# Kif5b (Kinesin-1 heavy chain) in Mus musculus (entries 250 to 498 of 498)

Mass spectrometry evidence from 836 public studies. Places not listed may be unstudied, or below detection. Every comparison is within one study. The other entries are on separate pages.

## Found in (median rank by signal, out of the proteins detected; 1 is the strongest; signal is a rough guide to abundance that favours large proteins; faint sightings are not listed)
• epididymal white adipose tissue	no. 1200 of 4800 (5 studies, 380 to 2500)
• skin	no. 870 of 2600 (4 studies, 450 to 1100)
• circle of Willis	no. 1100 of 4000 (1 study)
• skeletal muscle endothelial cells	no. 480 of 810 (1 study)
• skeletal muscle fibers	no. 690 of 1700 (2 studies, 170 to 1200)
• cornea	no. 540 of 1000 (2 studies, 360 to 720)
• Hoxb8-FL cells	no. 870 of 2600 (1 study)
• medial forebrain bundle	no. 660 of 1500 (1 study)
• blastocyst	no. 1100 of 4300 (4 studies, 1100 to 1200)
• MIN6 cells	no. 1300 of 5600 (2 studies, 370 to 2200)
• aortic arch	no. 770 of 1900 (2 studies, 180 to 1400)
• flexor digitorum brevis muscle	no. 710 of 1700 (1 study)
• pelvis	no. 1400 of 6100 (1 study)
• liver-recruited macrophages	no. 1200 of 4600 (1 study)
• small mesenteric artery	no. 580 of 1100 (1 study)
• J774A.1 cells	no. 1400 of 5900 (1 study)
• Purkinje cells	no. 930 of 2600 (1 study)
• BMA3.1A7 cells	no. 1400 of 5500 (1 study)
• pancreatic cancer cells	no. 1500 of 7100 (1 study)
• cerebrospinal fluid	no. 970 of 2800 (1 study)
• type II pneumocytes	no. 740 of 1600 (1 study)
• bone marrow	no. 1200 of 4400 (4 studies, 1000 to 1300)
• C2C12 myoblasts	no. 770 of 1700 (1 study)
• heart endothelial cells	no. 540 of 820 (1 study)
• gastrocnemius muscle	no. 1100 of 3400 (5 studies, 1000 to 1400)
• hippocampus	no. 1200 of 4300 (42 studies, middle half 1000 to 1500)
• corpus callosum	no. 1400 of 5100 (2 studies, 1300 to 1400)
• gonadal adipose tissue	no. 1500 of 6400 (1 study)
• bone marrow-derived macrophages (Mus musculus with Mycobacterium avium)	no. 890 of 2100 (1 study)
• hematopoietic progenitor cells	no. 1600 of 6600 (1 study)
• Hoxb8 progenitor cells	no. 1300 of 4800 (1 study)
• 3T3-L1 adipocytes	no. 1100 of 3000 (1 study)
• Pfa1 embryonic fibroblasts	no. 850 of 1900 (1 study)
• skeletal muscle	no. 1100 of 3500 (14 studies, middle half 580 to 1400)
• embryo	no. 1400 of 5400 (2 studies, 590 to 2300)
• Y1 cells	no. 1100 of 3400 (1 study)
• hepatocellular carcinoma tumor	no. 650 of 1100 (1 study)
• renal proximal tubule cells	no. 890 of 2000 (1 study)
• cerebral microvessels	no. 950 of 2300 (1 study)
• splenic red pulp macrophages	no. 1600 of 6400 (1 study)
• cerebellum	no. 1200 of 3600 (11 studies, middle half 900 to 1400)
• aortic root	no. 990 of 2400 (1 study)
• medial prefrontal cortex	no. 980 of 2400 (1 study)
• small intestine epithelium	no. 1300 of 4200 (2 studies, 1000 to 1600)
• cardiomyocytes	no. 860 of 1800 (3 studies, 280 to 870)
• liver	no. 1400 of 4900 (77 studies, middle half 920 to 1900)
• quadriceps muscle	no. 1100 of 3100 (3 studies, 630 to 1700)
• blood plasma	no. 1000 of 2400 (1 study)
• kidney (Mus musculus with Mouse kidney parvovirus)	no. 940 of 2100 (1 study)
• mini-oocytes	no. 1600 of 6000 (1 study)
• leukemia stem cells	no. 1600 of 6100 (2 studies, 850 to 2400)
• tendon	no. 1100 of 3000 (2 studies, 470 to 1800)
• extensor digitorum longus muscle	no. 1200 of 3400 (2 studies, 830 to 1600)
• pre-B cells	no. 1200 of 3000 (2 studies, 770 to 1600)
• hepatocytes	no. 1500 of 5300 (4 studies, 780 to 2100)
• triceps brachii muscle	no. 950 of 2000 (1 study)
• intestinal crypt (Paneth cell-enriched)	no. 680 of 1000 (1 study)
• subcutaneous white adipose tissue	no. 1700 of 6100 (3 studies, 1600 to 1900)
• round spermatids	no. 1800 of 6100 (2 studies, 1300 to 2200)
• muscle-tendon junction	no. 1300 of 3400 (1 study)
• brown adipose tissue	no. 1500 of 4600 (9 studies, middle half 1000 to 1600)
• fetal liver HSPCs	no. 1400 of 3800 (1 study)
• saliva	no. 1200 of 2700 (1 study)
• adipose tissue	no. 1900 of 6500 (1 study)
• prostate	no. 1300 of 3100 (2 studies, 1300 to 1400)
• tibialis anterior muscle	no. 1100 of 2000 (3 studies, 920 to 1100)
• superior mesenteric artery	no. 1200 of 2400 (1 study)
• mammary tumor cells	no. 1300 of 2800 (2 studies, 890 to 1700)
• cortex	no. 1600 of 4200 (3 studies, 1400 to 4200)
• activated T cells	no. 1200 of 2300 (1 study)
• splenic CD4+ T cells	no. 1000 of 1700 (1 study)
• full-grown oocytes	no. 1700 of 4200 (1 study)
• peripheral nerve	no. 1400 of 2900 (1 study)
• cochlea	no. 1000 of 1500 (1 study)
• spleen T cells	no. 1600 of 3300 (1 study)
• primary hepatocytes	no. 1900 of 4900 (2 studies, 1800 to 2000)
• monocytic MDSCs	no. 1200 of 1900 (1 study)
• retinal progenitor cells	no. 2000 of 4700 (1 study)
• marginal zone B cells	no. 2000 of 4900 (1 study)
• splenic marginal zone B cells	no. 2000 of 4900 (1 study)
• dentate gyrus	no. 1800 of 3800 (2 studies, 1700 to 2000)
• calvaria	no. 2000 of 4600 (1 study)
• oocytes	no. 1700 of 2800 (2 studies, 1200 to 2200)
• late 2-cell embryo	no. 2300 of 5200 (2 studies, 2200 to 2500)
• hippocampal CA pyramidal cell layer	no. 2000 of 3800 (1 study)
• late 1-cell embryo	no. 2400 of 5200 (2 studies, 2100 to 2700)
• forebrain excitatory neurons	no. 2300 of 4700 (1 study)
• MII oocytes	no. 2700 of 5200 (2 studies, 2500 to 2900)
• dentate gyrus granule cell layer	no. 2300 of 3700 (1 study)
• hippocampal graft (Homo sapiens with Mus musculus)	no. 5300 of 7600 (1 study)

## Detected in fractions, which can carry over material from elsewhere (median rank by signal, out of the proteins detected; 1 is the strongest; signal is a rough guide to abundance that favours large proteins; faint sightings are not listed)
• dermal microvascular endothelial cells, extracellular vesicles	no. 68 of 3300 (1 study)
• MH-S cells, extracellular vesicles	no. 110 of 4300 (1 study)
• primary myoblasts, cytoplasm	no. 110 of 3800 (1 study)
• SCLC cells, extracellular vesicles	no. 150 of 2300 (1 study)
• TKE2 cells, extracellular vesicles	no. 110 of 1200 (1 study)
• cerebral cortex, synaptoneurosomes	no. 380 of 8600 (1 study)
• iKras PDAC cells, OOPS organic phase	no. 210 of 2600 (1 study)
• gastrocnemius muscle, soluble fraction	no. 280 of 4300 (1 study)
• liver, post-nuclear supernatant	no. 280 of 3800 (1 study)
• intestinal organoids, mitochondria	no. 230 of 2700 (1 study)
• heart left ventricle, soluble fraction	no. 300 of 3800 (1 study)
• C2C12 cells, cytoplasm	no. 410 of 6900 (1 study)
• heart, membranes	no. 360 of 4900 (1 study)
• mouse embryonic fibroblasts, extracellular vesicles	no. 100 of 380 (1 study)
• pancreas, soluble fraction	no. 330 of 4000 (1 study)
• spinal cord, insoluble fraction	no. 320 of 3800 (1 study)
• brain microvessels, microvascular fragments	no. 550 of 9100 (1 study)
• lung, soluble fraction	no. 250 of 1900 (1 study)
• lung, integral membranes	no. 270 of 2200 (1 study)
• 3T3-J2 fibroblasts, culture medium	no. 200 of 1100 (1 study)
• retina photoreceptor segments, photoreceptor segments	no. 350 of 3000 (1 study)
• C2C12 myotubes, culture medium	no. 230 of 1200 (1 study)
• epiblast stem cells, chromatin	no. 420 of 4000 (1 study)
• lung, insoluble fraction	no. 290 of 2000 (1 study)
• heart, decellularized extracellular matrix	no. 340 of 2600 (1 study)
• bone marrow, membranes	no. 630 of 8500 (1 study)
• retina outer nuclear layer, outer nuclear layer	no. 390 of 3200 (1 study)
• intestine, integral membranes	no. 310 of 1900 (1 study)
• astrocytes, culture medium	no. 420 of 3400 (1 study)
• embryonic fibroblasts, membranes	no. 460 of 3700 (1 study)
• urinary bladder, integral membranes	no. 340 of 1800 (1 study)
• embryonic fibroblasts, cytoplasm	no. 370 of 2000 (1 study)
• iKras PDAC cells, RNA-bound proteins (OOPS interface)	no. 400 of 2200 (1 study)
• small intestinal epithelial cells, cytosol	no. 640 of 4900 (1 study)
• spleen, integral membranes	no. 440 of 2200 (1 study)
• RAW264.7 cells, phagosomes	no. 500 of 2800 (1 study)
• C2C12 cells, nucleus	no. 720 of 5800 (1 study)
• brain, synaptic vesicles	no. 530 of 3100 (1 study)
• mesothelial cells, cytosol	no. 620 of 4200 (1 study)
• bone marrow, cytoplasm	no. 830 of 7300 (1 study)
• embryonic stem cells, cytosol	no. 580 of 3300 (1 study)
• GT1-7 cells, mitochondria	no. 600 of 3400 (1 study)
• blood plasma, extracellular vesicles	no. 410 of 1500 (1 study)
• brain, synaptoneurosomes	no. 690 of 4300 (1 study)
• bone marrow-derived dendritic cells, phagosomes	no. 500 of 2300 (1 study)
• 9091 pancreatic cancer cells, culture medium	no. 560 of 2700 (1 study)
• brain, membranes	no. 710 of 4300 (2 studies, 620 to 800)
• skeletal muscle, cytosol	no. 420 of 1500 (1 study)
• brown adipose tissue, mitochondria	no. 720 of 4300 (1 study)
• brain and spinal cord, myelin	no. 760 of 4400 (1 study)
• early differentiated embryonic stem cells, chromatin	no. 750 of 4200 (1 study)
• brain endothelial cells, culture medium	no. 530 of 2000 (1 study)
• tail tendon, soluble fraction	no. 600 of 2600 (1 study)
• cortical cultures, culture medium (Mus musculus with Human alphaherpesvirus 1)	no. 610 of 2600 (1 study)
• hippocampus, FACS-sorted mossy fiber synaptosomes	no. 630 of 2400 (1 study)
• striatum, synaptosomes	no. 1100 of 7800 (1 study)
• embryonic stem cells, nucleus	no. 790 of 3600 (2 studies, 680 to 900)
• brain endothelial cells, extracellular vesicles	no. 930 of 4900 (1 study)
• pancreatic cancer cells, culture medium	no. 730 of 2800 (1 study)
• liver, cytoplasm	no. 1200 of 6600 (1 study)
• lung, nuclear extract	no. 1200 of 7400 (1 study)
• lung, extracellular vesicles	no. 860 of 3600 (1 study)
• small intestinal epithelial cells, membranes	no. 1100 of 6400 (1 study)
• cortical neuron neurites, neurites	no. 1000 of 4500 (1 study)
• liver, extracellular matrix	no. 790 of 2800 (1 study)
• gonadal white adipocytes, culture medium	no. 1200 of 6900 (1 study)
• brain, mitochondria	no. 780 of 2700 (2 studies, 710 to 850)
• stem cells, chromatin	no. 1000 of 4300 (1 study)
• hepatic stellate cells, cytosol	no. 870 of 3100 (1 study)
• hippocampus, cytosol	no. 1400 of 7800 (1 study)
• bone marrow neutrophils, neutrophil extracellular traps	no. 1100 of 4600 (1 study)
• GT1-7 cells, light organelle pellet	no. 980 of 3500 (1 study)
• bone marrow neutrophils, neutrophil extracellular traps (Mus musculus with SFTS virus)	no. 1100 of 4200 (1 study)
• cancer-associated fibroblasts, culture medium	no. 1000 of 3400 (1 study)
• mesothelial cells, membranes	no. 1400 of 6000 (1 study)
• pluripotent stem cells, chromatin	no. 1300 of 5600 (1 study)
• cerebral cortex, synaptosomes	no. 1800 of 8100 (1 study)
• cerebral cortex, cytosol	no. 1800 of 8200 (1 study)
• kidney, nuclear extract	no. 1700 of 7200 (1 study)
• hippocampus, synaptosomes	no. 2000 of 8100 (1 study)

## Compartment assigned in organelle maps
• cytosol	RAW264.7 cells
• actin-binding proteins	cortical neurons
• cytoplasm	liver

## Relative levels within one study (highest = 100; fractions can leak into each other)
• glomerular endothelial cells 100, podocytes 85, mesangial cells 46
• thymus 100, spleen 54, lung 49, kidney 10
• blastocyst 100, morula 59, 8-cell embryo 52, late 1-cell embryo 43, down to MII oocytes 33
• lung 100, stomach 82, large intestine 75, small intestine 71, down to liver 31
• dorsal root ganglion 100, paw skin 78, sciatic nerve 55, dorsal spinal cord 39
• olfactory bulb 100, cerebellum 67, tectum 65, septum 60, down to frontal cortex 41
• fractions of 4T1 cells: large extracellular vesicles 100, 2800 g pellet 70, blebbisomes 69, small extracellular vesicles 57, down to motile vesicles 16

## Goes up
• blastocyst vs full-grown oocyte [blastocysts from C57BL/6J female x PWK/PhJ male mice, cultured in vitro from 8-cell embryos vs full-grown oocytes of C57BL/6J female mice]: 12x (n=2)
• Fa2h knockout vs wild type, at 13 months of age [myelin purified from brains of mice]: 1.3x (n=3)
• C. rodentium-attached vs non-attached cells, wild-type infection at 6 dpi [EpCAM+ colonic epithelial cells sorted from distal colon of C57BL/6 mice]: 1.4x (n=3)
• 8 weeks high-fat diet vs 8 weeks regular chow [epididymal visceral white adipose tissue of mice]: 1.8x (n=5)
• 4 weeks high-fat diet then 4 weeks chow vs 8 weeks regular chow [epididymal visceral white adipose tissue of mice]: 1.6x (n=5)
• Bud23 knockout (Mck-Cre) vs Cre-negative littermate control [hearts of 26-day-old Bud23 fl/fl mice]: 1.5x (n=3)
• day 4 neutrophils vs day 0 progenitors, control cells [neutrophils differentiated from mouse Hoxb8 cells for 4 days vs mouse Hoxb8 cell-derived progenitors, before differentiation]: 1.9x (n=3)
• Pam3CSK4 (100 ng/mL, 6 h) vs untreated [immortalized bone-marrow-derived macrophages from mice]: 1.9x (n=3)
• extracellular Kdo2-lipid A (1 ng/mL, 24 h) vs untreated [immortalized bone-marrow-derived macrophages from mice]: 1.6x (n=3)
• transfected Kdo2-lipid A (1 ng/mL, 24 h) vs untreated [immortalized bone-marrow-derived macrophages from mice]: 1.9x (n=3)
• Pam3CSK4 priming then transfected Kdo2-lipid A vs untreated [immortalized bone-marrow-derived macrophages from mice]: 2.1x (n=3)
• Pam3CSK4 priming then transfected lipid IVa vs untreated [immortalized bone-marrow-derived macrophages from mice]: 1.7x (n=3)
• postnatal day 30 vs postnatal day 1, wild type [whole lenses of postnatal day 30 C57BL/6J mice vs whole lenses of postnatal day 1 C57BL/6J mice]: 1.3x (n=3)
• hepatocyte-specific Atg7 knockout vs control [cytoplasmic fraction of livers from 3-month-old C57BL/6 mice]: 1.8x
• hepatocyte Atg7 knockout with p62 S351A vs control [cytoplasmic fraction of livers from 3-month-old C57BL/6 mice]: 1.6x
• 8F mini-oocytes (day 21) vs in vivo fully grown oocytes [oocyte-like cells (mini-oocytes) induced in culture from mouse embryonic stem cells vs fully grown oocytes collected from ovaries of mice]: 1.9x (n=3)
• postnatal day 5 vs day 2 [oocytes isolated from mouse ovaries]: 2x (n=6)
• activated (CD11a-positive) vs control (CD11a-negative) CD4+ T cells, in P2rx7 knockout mice [flow-sorted splenic CD4+ T cells from Plasmodium chabaudi-infected mice at day 6 of infection]: 1.6x (n=3)

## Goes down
• trametinib plus nintedanib (7 days) vs untreated [secreted proteins in concentrated culture supernatant of mouse 9091 pancreatic cancer cells]: 1.6x (n=3)
• 5 days after Trypanosoma brucei brucei infection vs before infection, in haptoglobin-knockout mice [blood plasma of haptoglobin-knockout mice]: 41x (n=4)
• 12 weeks high-fat diet vs chow diet, in wild type [brown adipose tissue of mice]: 1.5x (n=4)
• CYLD-deficient vs wild-type, day 4 of reprogramming [mouse embryonic fibroblasts and early iPSC colonies during reprogramming with Yamanaka factors]: 1.6x (n=3)
• Ssbp1 knockout vs control [ultrapure mitochondria isolated from hearts of 17-week-old mice]: 1.9x (n=5)
• Polrmt knockout vs control [Percoll-purified mitochondria from hearts of mice]: 3x (n=9)
• Tfam knockout vs control [Percoll-purified mitochondria from hearts of mice]: 6.7x (n=2)
• Mterf4 knockout vs control [Percoll-purified mitochondria from hearts of mice]: 4.9x (n=4)
• Lrpprc knockout vs control [Percoll-purified mitochondria from hearts of mice]: 2.6x (n=3)
• Twnk knockout vs control [Percoll-purified mitochondria from hearts of mice]: 2.2x (n=3)

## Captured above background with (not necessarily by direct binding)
• anti-EZH2 pull-down vs IgG control [immunoprecipitates from the cytoplasmic fraction of mouse B16 melanoma cells]: 45x (n=3)
• anti-MYT1L pull-down vs IgG control, in heterozygous Myt1l mutant mice [immunoprecipitates from brain hemispheres of newborn (P0) mice]: 2.2x (n=3)
• anti-14-3-3θ pull-down vs rabbit IgG pull-down in Cre control mice [anti-14-3-3θ pull-downs from cortex of 3-month-old mice vs rabbit IgG control pull-downs from cortex of 3-month-old mice]: quantified only in Cre control (n=12)
• TBK1 pull-down vs GFP alone [affinity pull-downs from cultured mouse cells]: 2.3x (n=8)
• alpha-adducin pull-down vs control IgG [co-immunoprecipitates from cultured mouse hippocampal neurons (DIV 20)]: quantified only in adducin bait (n=2)
• BACE1-BirA (48 h biotin) vs sham-transfected control (48 h biotin) [streptavidin pull-downs from mouse HT-22 hippocampal cells]: quantified only in BACE1-BirA 48 h (n=3)
• HRP-coated E. coli phagosome labeling vs unlabeled E. coli control [phagosome lumen proximity-labeling pull-downs from immortalized mouse bone marrow-derived macrophages]: 4.3x (n=3)
• 5' triphosphate ssRNA vs 5' hydroxyl ssRNA [nucleic acid affinity pull-downs from lysates of mouse RAW 264.7 macrophages]: 4.2x (n=4)
• neurofascin-155-TurboID proximity labelling vs no-TurboID control [streptavidin pull-downs from sternocleidomastoid muscle of biotin-injected mice]: quantified only in Nfasc-TurboID (n=2)

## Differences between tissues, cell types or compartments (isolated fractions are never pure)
• MoVes vs small EVs [extracellular vesicles from mouse 4T1 breast cancer cells]: 3.1x lower (n=3)
• MoVes vs large EVs [extracellular vesicles from mouse 4T1 breast cancer cells]: 7.1x lower (n=3)
• brain capillary fraction vs whole brain lysate [Mus musculus]: 1.5x lower (n=4)
• isolated brain endothelial cells vs full brain tissue [Mus musculus]: 1.7x higher (n=4)
• cerebellum vs hippocampus, males [Mus musculus synaptic membranes]: 2.5x higher (n=4)
• dorsal spinal cord vs dorsal root ganglia [Mus musculus]: 2.5x lower (n=6)
• kidney vs liver, ZT4 [Mus musculus nuclear extract]: 1.9x higher (n=3)
• kidney vs liver, ZT7 [Mus musculus nuclear extract]: 2.3x higher (n=3)
• kidney vs liver, ZT10 [Mus musculus nuclear extract]: 2x higher (n=3)
• liver vs brain [Mus musculus]: 1.7x lower (n=2)
• lung vs kidney [Mus musculus]: 4x higher (n=3)
• lung vs liver [Mus musculus membranes]: 28x higher (n=3)
• lung vs liver, ZT7 [Mus musculus nuclear extract]: 2.6x higher (n=3)
• lung vs liver, ZT10 [Mus musculus nuclear extract]: 2.4x higher (n=3)
• mesangial cells vs endothelial cells [Mus musculus]: 2.1x lower (n=5)
• nucleus vs cytosol [mouse neural stem cells]: 1.5x lower (n=4)
• tendon vs central muscle [soleus muscle of mice, dissected into parts]: 2x lower (n=4)
• tendon vs muscle-tendon junction [soleus muscle of mice, dissected into parts]: 1.7x lower (n=4)
• thymus vs spleen [Mus musculus]: 1.6x higher (n=3)

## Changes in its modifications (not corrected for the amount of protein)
• S412 phosphorylation (Q61768): chronic insulin vs untreated, both insulin-stimulated [mouse 3T3-L1 adipocytes differentiated in culture]: 3.6x higher (n=4)
• S412 phosphorylation (Q61768): dexamethasone vs untreated, both unstimulated [mouse 3T3-L1 adipocytes differentiated in culture]: 2.4x lower (n=4)
• S933 phosphorylation (Q61768): HBSS starvation (1 h) vs fed DMEM, in ULK1-re-expressing cells [ULK1/ULK2 double knockout mouse embryonic fibroblasts]: 1.6x higher (n=5)
• S945 phosphorylation (Q61768): insulin (100 nM, 10 min) vs no insulin, in control cells [mouse 3T3-L1 adipocytes differentiated in culture]: 2.6x higher (n=6)
• S945 phosphorylation (Q61768): insulin (100 nM, 10 min) vs no insulin, in TNF-treated cells [mouse 3T3-L1 adipocytes differentiated in culture]: 2.4x higher (n=4)
• S945 phosphorylation (Q61768): insulin (100 nM, 10 min) vs no insulin, in MPQ-treated cells [mouse 3T3-L1 adipocytes differentiated in culture]: 3.2x higher (n=4)
• S945 phosphorylation (Q61768): antimycin A vs untreated, both insulin-stimulated [mouse 3T3-L1 adipocytes differentiated in culture]: 2.4x higher (n=4); this study has 2 more such comparisons
• S945 phosphorylation (Q61768): JAK2 V617F vs wild-type JAK2, both untreated [mouse Ba/F3 pro-B cells expressing JAK2]: quantified only in WT untreated (n=4)
• S945 phosphorylation (Q61768): MEK inhibitor vs DMSO [mouse Ba/F3 pro-B cells expressing JAK2 V617F]: quantified only in MEK inhibitor (n=4)
• S945 phosphorylation (Q61768): etoposide (0.5 µM, 4 h) vs untreated [mouse embryonic stem cells grown in SILAC medium]: 1.8x higher (n=2)
• T414 phosphorylation (Q61768): chronic insulin vs untreated, both insulin-stimulated [mouse 3T3-L1 adipocytes differentiated in culture]: 2.7x higher (n=4)
• T414 phosphorylation (Q61768): dexamethasone vs untreated, both insulin-stimulated [mouse 3T3-L1 adipocytes differentiated in culture]: 2.9x lower (n=4)
• Y516 phosphotyrosine (Q61768): Fgfr2 lacking exon 18 vs full-length Fgfr2 [mouse NMuMG mammary epithelial cells stably expressing the indicated construct]: 1.8x higher (n=3)